**XP_015142684.1 very-long-chain 3-oxoacyl-CoA reductase, Gallus gallus**

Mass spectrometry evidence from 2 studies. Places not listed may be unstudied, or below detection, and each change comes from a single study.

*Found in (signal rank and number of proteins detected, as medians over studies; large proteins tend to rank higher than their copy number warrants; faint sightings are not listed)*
DF-1 cells — #530 of 2800 (1 study)
DF-1 cells (Gallus gallus with Infectious bursal disease virus) — #550 of 2900 (1 study)
upper beak epithelium — #880 of 1500 (1 study)
egg tooth — #910 of 1400 (1 study)